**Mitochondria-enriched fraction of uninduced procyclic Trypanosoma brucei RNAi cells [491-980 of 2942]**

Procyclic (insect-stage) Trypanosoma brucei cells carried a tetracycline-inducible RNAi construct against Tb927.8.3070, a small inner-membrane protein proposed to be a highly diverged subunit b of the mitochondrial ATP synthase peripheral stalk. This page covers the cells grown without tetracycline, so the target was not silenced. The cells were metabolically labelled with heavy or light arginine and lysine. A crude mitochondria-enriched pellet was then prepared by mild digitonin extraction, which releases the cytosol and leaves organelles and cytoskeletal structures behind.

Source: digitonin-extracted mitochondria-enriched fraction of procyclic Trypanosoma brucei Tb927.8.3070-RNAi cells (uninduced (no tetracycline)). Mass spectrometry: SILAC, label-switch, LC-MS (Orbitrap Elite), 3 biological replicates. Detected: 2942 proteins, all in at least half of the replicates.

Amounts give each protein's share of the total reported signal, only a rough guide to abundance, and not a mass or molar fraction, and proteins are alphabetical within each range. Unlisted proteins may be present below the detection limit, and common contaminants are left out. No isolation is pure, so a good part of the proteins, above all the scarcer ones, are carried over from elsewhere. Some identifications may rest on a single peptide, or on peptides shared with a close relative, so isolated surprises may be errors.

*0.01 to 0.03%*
gene or accession,description
ELO2,Fatty acid elongase 2
H2F2,REH2-associated factor 2
PIF5,ATP-dependent DNA helicase PIF5
Tb05.5K5.130,"paraflagellar rod component par4, putative"
Tb11.02.5390,"mRNA processing protein, putative"
Tb11.0880,"ribosomal protein L21E (60S), putative"
Tb11.1390,Transmembrane protein
Tb11.v5.0176,NAD(p)-dependent steroid dehydrogenase-like protein
Tb11.v5.0333,"THT1 - hexose transporter, putative, fragment"
Tb11.v5.0713,"retrotransposon hot spot (RHS) protein, putative"
Tb11.v5.0868,"mitotubule-associated protein Gb4, putative"
TB927.1.1730,Treble clef zinc finger domain-containing protein
TB927.1.2120,"calpain, putative,cysteine peptidase, Clan CA, family C2, putative"
TB927.1.2260,"calpain-like protein fragment, putative"
TB927.1.2730,SET domain-containing protein
TB927.1.3110,"soluble N-ethylmaleimide sensitive factor (NSF) attachment protein, putative"
TB927.1.4050,"protein phosphatase with EF-Hand domains (PPEF),ser/thr protein phosphatase, putative"
TB927.1.5000,Uncharacterized protein
TB927.1.740,Phosphatidylinositol-4-phosphate 5-kinase related
TB927.1.860,Transmembrane protein
Tb927.10.10130,mitochondrial RNA binding complex 1 subunit (MRB10130)
Tb927.10.1040,"serine carboxypeptidase III precursor, putative,serine carboxypeptidase (CBP1) precursor, putative,serine peptidase, Clan SC, Family S10 (CBP1)"
Tb927.10.10420,"monothiol glutaredoxin, putative"
Tb927.10.1060,"T-complex protein 1, delta subunit, putative (TCP-1-delta)"
Tb927.10.1070,"cell division protein kinase 2 homolog 1,cdc2- like protein kinase (CRK1)"
Tb927.10.11030,"hypothetical protein, conserved"
Tb927.10.11870,mitochondrial RNA binding protein (MRB11870)
Tb927.10.12260,"cytosolic nonspecific dipeptidase, putative,peptidase (M20/M25/M40 family), putative"
Tb927.10.12410,"hypothetical protein, conserved"
Tb927.10.12710,"heat shock protein 110, putative"
Tb927.10.12960,"ras-related protein rab-5,small GTPase, putative (RAB5A)"
Tb927.10.13040,"receptor-type adenylate cyclase GRESAG 4, putative,ESAG 4 (expression site-associated gene 4) protein, putative"
Tb927.10.13740,"calcium-dependent lipid binding protein, putative,synaptotagmin, putative (CaLB)"
Tb927.10.13860,GPI-anchor transamidase subunit 8 (GPI8)
Tb927.10.14010,"hypothetical protein, conserved"
Tb927.10.14110,"sjogren s syndrome nuclear autoantigen 1, putative"
Tb927.10.14140,pyruvate kinase 1 (PYK1)
Tb927.10.14180,"protein transport protein SEC13, putative,cytosolic coat protein, putative"
Tb927.10.14490,"hypothetical protein, conserved"
Tb927.10.1450,"hypothetical protein, conserved"
Tb927.10.14630,"fibrillarin, putative"
Tb927.10.14740,"hypothetical protein, conserved"
Tb927.10.14770,"protein kinase, putative"
Tb927.10.1510,
Tb927.10.16150,"ATP-dependent zinc metallopeptidase, putative"
Tb927.10.2010,hexokinase (HK1)
Tb927.10.2020,hexokinase (HK2)
Tb927.10.2240,"hypothetical protein, conserved"
Tb927.10.2350,"pyruvate dehydrogenase complex E3 binding protein, putative"
Tb927.10.240,"peroxin 14, putative (PEX14)"
Tb927.10.2490,glucose-6-phosphate 1-dehydrogenase (G6PD)
Tb927.10.2810,"hypothetical protein, conserved"
Tb927.10.2880,"calcium channel protein, putative"
Tb927.10.3040,"hypothetical protein, conserved"
Tb927.10.3650,"NADH-dependent fumarate reductase, putative"
Tb927.10.3770,predicted TPR repeat protein
Tb927.10.390,"hypothetical protein, conserved"
Tb927.10.4040,3-keto-dihydrosphingosine reductase
Tb927.10.4080,"hypothetical protein, conserved"
Tb927.10.430,"hypothetical protein, conserved"
Tb927.10.4610,"dolicholphosphate-mannose synthase, putative (DPMS)"
Tb927.10.4760,"hypothetical protein, conserved"
Tb927.10.5120,
Tb927.10.540,"ATP-dependent DEAD/H RNA helicase, putative,DEAD box RNA helicase, putative"
Tb927.10.5400,"hypothetical protein, conserved"
Tb927.10.5450,nucleoplasmin-like protein (NLP)
Tb927.10.5810,"hypothetical protein, conserved"
Tb927.10.5830,"hypothetical protein, conserved"
Tb927.10.6050,clathrin heavy chain (CHC)
Tb927.10.6370,"60S ribosomal proteins L37, putative"
Tb927.10.6670,"dynein light chain, putative"
Tb927.10.6730,"hypothetical protein, conserved"
Tb927.10.6810,"guanylate kinase, putative"
Tb927.10.6850,"mitochondrial RNA binding complex 1 subunit,mitochondrial edited mRNA stability factor 1 subunit,kinteoplast poly(A) polymerase complex 1 subunit"
Tb927.10.7020,"acid phosphatase, putative"
Tb927.10.7090,alternative oxidase (AOX)
Tb927.10.7100,delta-4 fatty acid desaturase
Tb927.10.7290,"hypothetical protein, conserved"
Tb927.10.7340,"40S ribosomal protein S24E, putative"
Tb927.10.7380,"hypothetical protein, conserved"
Tb927.10.770,"hypothetical protein, conserved"
Tb927.10.8080,"hypothetical protein, conserved"
Tb927.10.8170,"nuclear pore complex protein (NUP155), putative,nucleoporin, putative"
Tb927.10.8190,"T-complex protein 1, theta subunit, putative,CCT-theta, putative (TCP-1-theta)"
Tb927.10.8210,
Tb927.10.830,"adenylate kinase, putative"
Tb927.10.8320,cytochrome oxidase subunit IX (COXIX)
Tb927.10.8730,"hypothetical protein, conserved"
Tb927.10.8930,"paraflagellar rod component, putative (PFC18)"
Tb927.10.9150,"hypothetical protein, conserved"
Tb927.10.9650,"hypothetical protein, conserved"
Tb927.10.9810,"hypothetical protein, conserved"
Tb927.11.10020,"short-chain dehydrogenase, putative"
Tb927.11.10070,"hypothetical protein, conserved"
Tb927.11.10140,"hypothetical protein, conserved"
Tb927.11.10150,"hypothetical protein, conserved"
Tb927.11.10260,"hypothetical protein, conserved"
Tb927.11.10540,"hypothetical protein, conserved"
Tb927.11.10570,"hypothetical protein, conserved"
Tb927.11.10660,"hypothetical protein, conserved"
Tb927.11.10690,"hypothetical protein, conserved"
Tb927.11.1070,"glycosomal transporter (GAT3), putative (gat3)"
Tb927.11.10780,"hypothetical protein, conserved"
Tb927.11.10960,"hypothetical protein, conserved"
Tb927.11.11220,"dynein heavy chain, putative"
Tb927.11.11380,"hypothetical protein, conserved"
Tb927.11.1150,"radial spoke protein RSP3, putative"
Tb927.11.11690,"vacuolar ATP synthase subunit b, putative,v- ATPase B subunit,vacuolar proton pump B subunit"
Tb927.11.11780,"acyl-CoA dehydrogenase, putative"
Tb927.11.11830,"40S ribosomal protein S17, putative"
Tb927.11.12040,"hypothetical protein, conserved"
Tb927.11.12150,flagellar protein essential for flagellar pocket biogenesis (BILBO1)
Tb927.11.12220,catalytic subunit of the vacuolar transporter chaperone 4
Tb927.11.1250,"kinteoplast poly(A) polymerase complex 1 subunit,mitochondrial edited mRNA stability factor 1 subunit"
Tb927.11.12530,"hypothetical protein, conserved"
Tb927.11.12880,"hypothetical protein, conserved"
Tb927.11.13230,"hypothetical protein, conserved"
Tb927.11.13270,"hypothetical protein, conserved"
Tb927.11.13290,mitochondrial import inner membrane translocase subunit tim17 (Tim17)
Tb927.11.13510,"hypothetical protein, conserved"
Tb927.11.13650,"cytochrome b5, putative (CYB5)"
Tb927.11.13710,"hypothetical protein, conserved"
Tb927.11.14300,"dynein intermediate chain IC70, putative"
Tb927.11.14380,kinetoplast polyadenylation/uridylation factor 2
Tb927.11.14910,"protein phosphatase 2C, putative"
Tb927.11.14950,zinc finger protein 2 (ZFP2)
Tb927.11.15080,"hypothetical protein, conserved"
Tb927.11.15100,
Tb927.11.15240,"small GTPase, putative,ras-related protein rab-2a, putative (RAB2)"
Tb927.11.15640,"mitochondrial RNA binding complex 1 subunit,NUDIX hydrolase, conserved"
Tb927.11.15990,nucleoporin Nup109 (TbNup109)
Tb927.11.1620,"hypothetical protein, conserved"
Tb927.11.16550,"zinc finger protein family member, putative (ZC3H46)"
Tb927.11.16760,"T-complex protein 1, alpha subunit, putative (TCP-1-alpha)"
Tb927.11.1690,"hypothetical protein, conserved"
Tb927.11.1700,"hypothetical protein, conserved"
Tb927.11.1890,"hypothetical protein, conserved"
Tb927.11.1980,"zinc finger protein family member, putative (ZC3H41)"
Tb927.11.2190,"hypothetical protein, conserved"
Tb927.11.2300,"eukaryotic peptide chain release factor subunit 1, putative (ERF1)"
Tb927.11.2360,"phenylalanyl-tRNA synthetase (beta subunit), putative"
Tb927.11.2380,"phosphoglycerate kinase, putative"
Tb927.11.2530,"kinteoplast poly(A) polymerase complex 1 subunit,mitochondrial edited mRNA stability factor 1 subunit,mitochondrial RNA binding complex 1 subunit"
Tb927.11.2540,"hypothetical protein, conserved"
Tb927.11.2950,Nucleoporin (TbNup89)
Tb927.11.3100,"hypothetical protein, conserved"
Tb927.11.3270,"squalene monooxygenase, putative"
Tb927.11.4200,"lectin, putative,mannose-specific lectin, putative"
Tb927.11.4460,ALBA-Domain Protein (ALBA1)
Tb927.11.4650,"hypothetical protein, conserved"
Tb927.11.4680,"hypothetical protein, conserved"
Tb927.11.4700,prostaglandin f synthase
Tb927.11.4850,"hypothetical protein, conserved"
Tb927.11.4880,"hypothetical protein, conserved"
Tb927.11.5000,"dynein intermediate chain IC78, putative"
Tb927.11.510,"RNA-binding protein, UBP2 (UBP2)"
Tb927.11.5220,"chaperone protein DNAj, putative"
Tb927.11.5390,"hypothetical protein, conserved"
Tb927.11.5500,"mitochondrial RNA binding protein 1,mitochondrial edited mRNA stability factor 1,Mitochondrial poly(A) polymerase 1"
Tb927.11.5940,"receptor-type adenylate cyclase GRESAG 4, putative"
Tb927.11.5960,"hypothetical protein, conserved"
Tb927.11.6000,"hypothetical protein, conserved"
Tb927.11.6140,"40S ribosomal protein S15A, putative"
Tb927.11.6370,"leucine-rich repeat protein (LRRP), putative"
Tb927.11.6470,"hypothetical protein, conserved"
Tb927.11.6630,"3-methylcrotonoyl-CoA carboxylase beta subunit, putative"
Tb927.11.6870,14-3-3 protein
Tb927.11.6980,"hypothetical protein, conserved"
Tb927.11.7250,"hypothetical protein, conserved"
Tb927.11.7350,"histone H2B variant, putative (H2BVAR)"
Tb927.11.740,"eukaryotic translation initiation factor 5a, putative (eIF-5A)"
Tb927.11.8160,"dynein heavy chain, putative"
Tb927.11.8200,"ribosomal protein S26, putative"
Tb927.11.8970,"ribose 5-phosphate isomerase, putative"
Tb927.11.9130,"replication factor A, 51kDa subunit, putative"
Tb927.11.9450,"cyclophilin type peptidyl-prolyl cis-trans isomerase, putative (PPIase)"
Tb927.11.9530,14-3-3-I protein
Tb927.11.9670,"glycine synthase, putative (GCVT1)"
Tb927.11.9700,"nascent polypeptide associated complex alpha subunit, putative"
Tb927.2.1810,transcription silencer (ISWI)
Tb927.2.2770,"hypothetical protein, conserved"
Tb927.2.340,"retrotransposon hot spot protein 4 (RHS4), putative"
Tb927.2.3780,"translation initiation factor IF-2, putative"
Tb927.2.4090,"hypothetical protein, conserved"
Tb927.2.4130,"enoyl-CoA hydratase/Enoyl-CoA isomerase/3-hydroxyacyl-CoA dehydrogenase, putative"
Tb927.2.4330,
Tb927.2.4700,"hypothetical protein, conserved"
Tb927.2.4710,"RNA-binding protein, putative (TRRM1)"
Tb927.2.4830,"TFIIF-stimulated CTD phosphatase, putative"
Tb927.2.5270,"dynein heavy chain, putative"
Tb927.2.5760,"hypothetical protein, conserved"
Tb927.2.5910,"40S ribosomal protein S13, putative"
Tb927.3.1370,"40S ribosomal protein S25, putative"
Tb927.3.1590,mitochondrial RNA binding complex 1 subunit (MRB1590)
Tb927.3.1600,"hypothetical protein, conserved"
Tb927.3.1820,mitochondrial RNA binding complex 1 subunit (MRB1820)
Tb927.3.2150,"protein phosphatase 2C, putative"
Tb927.3.2180,"hypothetical protein, conserved"
Tb927.3.2310,
Tb927.3.2420,"hypothetical protein, conserved"
Tb927.3.2880,"hypothetical protein, conserved"
Tb927.3.2900,"eukaryotic initiation factor 2a, putative"
Tb927.3.3320,"60S ribosomal protein L13, putative"
Tb927.3.3450,"ADP-ribosylation factor-like protein 3A, putative"
Tb927.3.3690,"flagellar radial spoke protein-like, putative"
Tb927.3.3820,"hypothetical protein, conserved"
Tb927.3.3890,"hypothetical protein, conserved"
Tb927.3.4260,"hypothetical protein, conserved"
Tb927.3.4390,"dihydrolipoamide dehydrogenase, putative (GCVL-1)"
Tb927.3.4500,"fumarate hydratase, class I (FHc)"
Tb927.3.4630,"UDP-glucose:glycoprotein glucosyltransferase, putative"
Tb927.3.4820,"acyltransferase, putative"
Tb927.3.4850,"enoyl-CoA hydratase, mitochondrial precursor, putative"
Tb927.3.4990,"oxidoreductase, putative"
Tb927.3.5020,"hypothetical protein, conserved"
Tb927.3.5060,"hypothetical protein, conserved"
Tb927.3.5430,"hypothetical protein, conserved"
Tb927.3.5610,"ribosomal protein L3 mitochondrial, putative"
Tb927.3.680,"cytochrome P450, putative"
Tb927.3.750,"hypothetical protein, conserved"
Tb927.4.1610,"hypothetical protein, conserved"
Tb927.4.1670,"hypothetical protein, conserved"
Tb927.4.1860,"ribosomal protein S19, putative"
Tb927.4.1920,"GPI transamidase, putative (TbGPI16)"
Tb927.4.2040,ALBA-Domain Protein (ALBA3)
Tb927.4.2060,"hypothetical protein, conserved"
Tb927.4.2360,"hypothetical protein, conserved"
Tb927.4.2700,"hydroxymethylglutaryl-CoA synthase, putative"
Tb927.4.3060,"hypothetical protein, conserved"
Tb927.4.3300,"mitochondrial ATP-dependent zinc metallopeptidase, putative,metallo-peptidase, Clan MA(E) Family M41"
Tb927.4.3660,"hypothetical protein, conserved"
Tb927.4.3680,"protein phosphatase 2C, putative"
Tb927.4.4210,"ATP-dependent zinc metallopeptidase, putative,metallo-peptidase, Clan MA(E) Family M41"
Tb927.4.4620,cytochrome oxidase subunit VIII (COXVIII)
Tb927.4.470,"snoRNP protein GAR1, putative"
Tb927.4.5040,"dihydrolipoamide dehydrogenase, putative"
Tb927.4.630,"hypothetical protein, conserved"
Tb927.4.720,"hypothetical protein, conserved"
Tb927.4.870,"dynein heavy chain, putative"
Tb927.5.1300,"vacuolar proton translocating ATPase subunit A, putative"
Tb927.5.1610,"60S ribosomal protein L13a, putative"
Tb927.5.1630,"hypothetical protein, conserved"
Tb927.5.1700,"replication Factor A 28 kDa subunit, putative"
Tb927.5.1900,"hypothetical protein, conserved"
Tb927.5.1930,"hypothetical protein, conserved"
Tb927.5.2260,"hypothetical protein, conserved"
Tb927.5.2380,"hydrolase, alpha/beta fold family, putative"
Tb927.5.2570,"translation initiation factor, putative (EIF3B)"
Tb927.5.3010,"MRB1-associated protein, putative,guide RNA binding protein, putative"
Tb927.5.3340,"hypothetical protein, conserved"
Tb927.5.3800,"glutamine hydrolysing (not ammonia-dependent) carbomoyl phosphate synthase, putative"
Tb927.5.4040,"hypothetical protein, conserved"
Tb927.5.550,"vacuolar ATP synthase, putative"
Tb927.5.680,"hypothetical protein, conserved"
Tb927.5.900,"oligosaccharyl transferase subunit, putative"
Tb927.6.1040,"cysteine peptidase precursor,cysteine peptidase, Clan CA, family C1, Cathepsin L-like (CP)"
Tb927.6.1200,"hypothetical protein, conserved"
Tb927.6.1470,"hypothetical protein, conserved"
Tb927.6.1550,"leucine-rich repeat protein (LRRP), putative"
Tb927.6.1660,"hypothetical protein, conserved"
Tb927.6.1860,"hypothetical protein, conserved"
Tb927.6.2090,"hypothetical protein, conserved"
Tb927.6.2320,"hypothetical protein, conserved"
Tb927.6.2510,"hypothetical protein, conserved"
Tb927.6.2550,"RNA-binding protein, putative (TRRM2)"
Tb927.6.2560,"hypothetical protein, conserved"
Tb927.6.2600,"hypothetical protein, conserved"
Tb927.6.2640,"importin alpha subunit, putative (TbKap60)"
Tb927.6.3140,"hypothetical protein, conserved"
Tb927.6.3840,reticulon domain protein
Tb927.6.3930,"hypothetical protein, conserved"
Tb927.6.4480,"valyl-tRNA synthetase, putative (ValRS)"
Tb927.6.4630,"kinetoplastid-specific phospho-protein phosphatase, putative"
Tb927.6.4670,MORN repeat-containing protein (TbMORN1)
Tb927.6.5000,"hypothetical protein, conserved"
Tb927.6.5090,"hypothetical protein, conserved"
Tb927.6.5130,"60S acidic ribosomal protein P2, putative"
Tb927.6.950,"cysteinyl-tRNA synthetase, putative"
Tb927.7.1080,"hypothetical protein, conserved"
Tb927.7.1630,Uncharacterized protein
Tb927.7.1730,"60S ribosomal protein L7, putative"
Tb927.7.2160,"hypothetical protein, conserved"
Tb927.7.2190,"hypothetical protein, conserved"
Tb927.7.2200,"hypothetical protein, conserved"
Tb927.7.2300,Nucleoporin (TbNup132)
Tb927.7.2650,"hypothetical protein, conserved"
Tb927.7.3050,"hypothetical protein, conserved"
Tb927.7.3430,"cyclophilin-type peptidyl-prolyl cis-trans isomerase, putative (PPIase)"
Tb927.7.3590,"hypothetical protein, conserved"
Tb927.7.3630,"TPR-repeat-containing chaperone protein DNAJ, putative"
Tb927.7.3740,"hypothetical protein, conserved"
Tb927.7.3810,"hypothetical protein, conserved"
Tb927.7.3980,"immunodominant antigen, putative,tc40 antigen-like"
Tb927.7.4060,"calpain-like cysteine peptidase, putative,cysteine peptidase, Clan CA, family C2, putative"
Tb927.7.4550,60S ribosomal protein-like
Tb927.7.4570,inosine-guanine nucleoside hydrolase (IG-NH)
Tb927.7.4970,"glutamine synthetase, putative"
Tb927.7.5020,"60S ribosomal protein L19, putative"
Tb927.7.5110,"hypothetical protein, conserved"
Tb927.7.5340,"hypothetical protein, conserved"
Tb927.7.5480,dihydrofolate reductase-thymidylate synthase (DHFR-TS)
Tb927.7.5790,"protein disulfide isomerase, putative"
Tb927.7.6360,histone H2A variant (h2aZ)
Tb927.7.6850,trans-sialidase (TbTS)
Tb927.7.6890,"hypothetical protein, conserved"
Tb927.7.6910,"hypothetical protein, conserved"
Tb927.7.6930,"ATPase, putative"
Tb927.7.7080,mitochondrial glycoprotein-like protein
Tb927.7.7090,"hypothetical protein, conserved"
Tb927.7.7410,"oxidoreductase, putative"
Tb927.7.7440,"hypothetical protein, conserved"
Tb927.7.7460,"hypothetical protein, conserved"
Tb927.7.840,"hypothetical protein, conserved"
Tb927.7.900,"hypothetical protein, conserved"
Tb927.7.920,"dynein heavy chain, putative"
Tb927.7.940,"protein kinase C substrate protein, heavy chain, putative,glucosidase II beta subunit, putative"
Tb927.8.1170,"hypothetical protein, conserved"
Tb927.8.1570,"hypothetical protein, conserved"
Tb927.8.1720,"phosphatidylglycerophosphate synthase, putative"
Tb927.8.2000,"cyclophilin, putative (NCP1)"
Tb927.8.2460,"hypothetical protein, conserved"
Tb927.8.2470,"hypothetical protein, conserved"
Tb927.8.3150,"T-complex protein 1, gamma subunit, putative (TCP-1-gamma)"
Tb927.8.3250,"dynein heavy chain, putative"
Tb927.8.3790,"paraflagellar rod component, putative (PFC2)"
Tb927.8.3950,"hypothetical protein, conserved"
Tb927.8.4100,"hypothetical protein, conserved"
Tb927.8.4580,"hypothetical protein, conserved"
Tb927.8.4640,"flagellar protofilament ribbon protein, putative"
Tb927.8.4930,"hypothetical protein, conserved"
Tb927.8.5760,"hypothetical protein, conserved"
Tb927.8.5780,"phosphatase of regenerating liver-type phosphatase, putative"
Tb927.8.6970,"3-methylcrotonyl-CoA carboxylase alpha subunit, putative"
Tb927.8.7380,"dihydrolipoamide dehydrogenase, point mutation,acetoin dehydrogenase e3 component, putative"
Tb927.8.740,nucleolar RNA-binding protein (Nopp44/46)
Tb927.8.7410,"calreticulin, putative"
Tb927.8.7600,"amino acid transporter, putative"
Tb927.8.7700,"amino acid transporter, putative"
Tb927.8.810,"radial spoke protein RSP9, putative"
Tb927.8.8170,"mitochondrial RNA binding protein 1, putative (MRB8170)"
Tb927.8.8300,"amino acid transporter, putative"
Tb927.9.10010,"chaperone protein DNAj, putative"
Tb927.9.10500,"hypothetical protein, conserved"
Tb927.9.10530,"hypothetical protein, conserved"
Tb927.9.10790,hypothetical protein
Tb927.9.10920,"protein kinase, putative"
Tb927.9.11000,"small GTPase, putative,GTP-binding protein, putative (RAB7)"
Tb927.9.11720,Iron-sulfur cluster assembly protein
Tb927.9.12320,"cystathione gamma lyase, putative"
Tb927.9.12700,"phospholipase A1, putative"
Tb927.9.12770,"hypothetical protein, conserved"
Tb927.9.13320,"hypothetical protein, conserved"
Tb927.9.14070,"short-chain dehydrogenase, putative"
Tb927.9.1410,"hypothetical protein, conserved"
Tb927.9.14100,"hypothetical protein, conserved"
Tb927.9.14200,"hypothetical protein, conserved"
Tb927.9.14240,Nucleoporin (Nup82)
Tb927.9.14480,"dynein-associated protein, putative"
Tb927.9.15470,"kinesin, putative"
Tb927.9.2270,"hypothetical protein, conserved"
Tb927.9.2390,"hypothetical protein, conserved"
Tb927.9.2450,"electon transport protein SCO1/SCO2, putative"
Tb927.9.3590,"monothiol glutaredoxin, putative"
Tb927.9.3760,"poly(A) export protein, putative (TbGLE2)"
Tb927.9.3770,"hypothetical protein, conserved"
Tb927.9.3780,"hypothetical protein, conserved"
Tb927.9.4360,
Tb927.9.4500,"heat shock protein, putative,HSP70-like protein"
Tb927.9.5100,cAMP-specific phosphodiesterase (PDEB2)
Tb927.9.5150,"ribosomal protein S6, putative,NHP2/RS6-like protein (NHP2)"
Tb927.9.5960,"succinate dehydrogenase, putative"
Tb927.9.6060,"2Fe-2S iron-sulfur cluster binding domain containing protein, putative"
Tb927.9.6090,"PTP1-interacting protein, 39 kDa"
Tb927.9.6460,"hypothetical protein, conserved"
Tb927.9.7620,"60S ribosomal protein L11, putative"
Tb927.9.7770,spermidine synthase (SpSyn)
Tb927.9.7830,"hypothetical protein, conserved"
Tb927.9.8130,"nascent polypeptide associated complex subunit, putative"
Tb927.9.9100,"hypothetical protein, conserved"
Tb927.9.9550,"hypothetical protein, conserved"
Tb927.9.9820,"glyceraldehyde-3-phosphate dehydrogenase, putative"
Tb927.9.9940,

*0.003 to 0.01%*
gene or accession,description
GSK3,Glycogen synthase kinase 3
REL2,"RNA-editing ligase 2, mitochondrial"
Tb05.5K5.150,"ras-like small GTPase, putative (TbSAR1)"
Tb11.v5.0325,"retrotransposon hot spot (RHS) protein, putative"
Tb11.v5.0616,"paraflagellar rod protein, putative"
Tb927.1.1560,"vesicular-fusion protein nsf, putative,N-ethylmaleimide sensitive factor (NsF)"
TB927.1.4490,"acetyltransferase, putative"
Tb927.10.10780,"hypothetical protein, conserved"
Tb927.10.10850,argonaute-like protein (AGO1)
Tb927.10.11520,"hypothetical protein, conserved"
Tb927.10.14090,"transporter, putative"
Tb927.10.14790,"aminopeptidase, putative,metallo-peptidase, Clan MG, Family M24"
Tb927.10.14950,"RNA binding protein, putative,zinc finger protein family member, putative (ZC3H40)"
Tb927.10.15420,"hypothetical protein, conserved"
Tb927.10.15710,mitochondrial carrier protein (MCP7)
Tb927.10.1580,"hypothetical protein, conserved"
Tb927.10.2440,"metacaspase MCA4,cysteine peptidase, Clan CD, family C13, putative (MCA4)"
Tb927.10.3080,"methionine biosynthetic protein, putative"
Tb927.10.3640,"hypothetical protein, conserved"
Tb927.10.4690,"dynein light chain, putative"
Tb927.10.5030,"ubiquitin/ribosomal protein S27a, putative"
Tb927.10.5350,"dynein heavy chain, putative"
Tb927.10.5880,"Proteophosphoglycan, putative"
Tb927.10.7060,"nucleoporin interacting component (NUP93), putative"
Tb927.10.760,"hypothetical protein, conserved"
Tb927.10.7610,"hypothetical protein, conserved"
Tb927.11.10080,"hypothetical protein, conserved"
Tb927.11.1010,"chaperone protein DNAj, putative"
Tb927.11.1110,"calpain, putative"
Tb927.11.11120,"hypothetical protein, conserved"
Tb927.11.13080,"hypothetical protein, conserved"
Tb927.11.13520,"hypothetical protein, conserved"
Tb927.11.13910,"hypothetical protein, conserved"
Tb927.11.14100,
Tb927.11.14170,"hypothetical protein, conserved"
Tb927.11.1560,"1,2-Dihydroxy-3-keto-5-methylthiopentene dioxygenase, putative"
Tb927.11.15820,"superoxide dismutase, putative"
Tb927.11.16090,"outer dynein arm docking complex, putative (DC2)"
Tb927.11.16380,"hypothetical protein, conserved"
Tb927.11.2910,"phosphoglycerate mutase, putative (iPGAM)"
Tb927.11.2930,"hypothetical protein, conserved"
Tb927.11.3280,"kinesin, putative,MCAK-like kinesin, putative (Kif13-5)"
Tb927.11.3290,"hypothetical protein, conserved (p166)"
Tb927.11.330,Nucleoporin (TbMlp-1)
Tb927.11.3500,"hypothetical protein, conserved"
Tb927.11.3650,"adenylosuccinate synthetase, putative"
Tb927.11.3700,"hypothetical protein, conserved"
Tb927.11.3850,"AMP deaminase, putative"
Tb927.11.3860,"hypothetical protein, conserved"
Tb927.11.3900,"glycosyltransferase family-like protein, putative"
Tb927.11.4820,"60S ribosomal protein L17, putative"
Tb927.11.5680,"dynein light chain, putative"
Tb927.11.6200,"60S ribosomal protein L28, putative"
Tb927.11.7960,kinetoplast poly(A) polymerase 1
Tb927.11.9140,mitochondrial RNA binding complex 1 subunit (MRB0880)
Tb927.11.9560,"oxidoreductase, putative"
Tb927.2.4445,"hypothetical protein, conserved"
Tb927.3.1720,"hypothetical protein, conserved"
Tb927.3.1760,"chaperone protein DNAj, putative"
Tb927.3.1900,"hypothetical protein, conserved"
Tb927.3.3490,"high mobility group protein, putative (TDP1)"
Tb927.3.4080,"hypothetical protein, conserved"
Tb927.3.4190,"endosomal integral membrane protein, putative"
Tb927.3.4970,"hypothetical protein, conserved"
Tb927.3.5010,"hypothetical protein, conserved"
Tb927.3.5520,26S proteasome regulatory non-ATPase subunit (RPN1)
Tb927.3.640,"hypothetical protein, conserved"
Tb927.4.1270,"ruvB-like DNA helicase, putative"
Tb927.4.1740,"hypothetical protein, conserved"
Tb927.4.2180,"60S ribosomal protein L35a, putative"
Tb927.4.2880,Nucleoporin (TbNup225)
Tb927.4.360,"1,2-Dihydroxy-3-keto-5-methylthiopentene dioxygenase, putative"
Tb927.4.4280,"hypothetical protein, conserved"
Tb927.4.860,"hypothetical protein, conserved"
Tb927.5.1820,"60S acidic ribosomal protein, putative"
Tb927.5.2150,"hypothetical protein, conserved"
Tb927.5.3390,"ADG1, pseudogene"
Tb927.5.3560,"vesicle-associated membrane protein, putative,synaptobrevin, putative (VAMP)"
Tb927.5.3980,"hypothetical protein, conserved"
Tb927.5.920,"hypothetical protein, conserved"
Tb927.6.3610,"hypothetical protein, conserved"
Tb927.6.4070,"hypothetical protein, conserved"
Tb927.6.980,"cysteine peptidase precursor,cysteine peptidase, Clan CA, family C1, Cathepsin L-like (CP)"
Tb927.7.4270,"hypothetical protein, conserved"
Tb927.7.4940,"oligopeptidase B protein, putative,serine peptidase, clan SC, family S9A-like protein"
Tb927.7.5160,"deoxyuridine triphosphatase, putative,dUTP diphosphatase"
Tb927.7.5820,"Monooxygenase, putative"
Tb927.7.910,"hypothetical protein, conserved"
Tb927.8.1510,"ATP-dependent DEAD/H RNA helicase, putative"
Tb927.8.2300,"hypothetical protein, conserved"
Tb927.8.2850,Poly(A)-specific ribonuclease PARN-1
Tb927.8.4400,"hypothetical protein, conserved"
Tb927.8.4610,small GTP-binding protein Rab1 (Trab1)
Tb927.8.620,"KREPA3,RNA-editing complex protein MP42 (KREPA3)"
Tb927.8.920,"ubiquitin-conjugating enzyme E2, putative,ubiquitin-protein ligase, putative,ubiquitin carrier protein, putative"
Tb927.9.10160,"hypothetical protein, conserved"
Tb927.9.15150,unspecified product
Tb927.9.15190,"ribosomal protein L15, putative"
Tb927.9.15240,"hypothetical protein, conserved"
Tb927.9.15360,"40S ribosomal protein S6, putative"
Tb927.9.1850,"60S ribosomal protein L35, putative"
Tb927.9.1880,"hypothetical protein, conserved"
Tb927.9.3640,"hypothetical protein, conserved"
Tb927.9.4230,fatty acyl CoA synthetase 4 (ACS4)
Tb927.9.6620,unspecified product
Tb927.9.7190,"oxidoreductase, putative"
Tb927.9.7470,purine nucleoside transporter (NT10)
Tb927.9.9640,"hypothetical protein, conserved"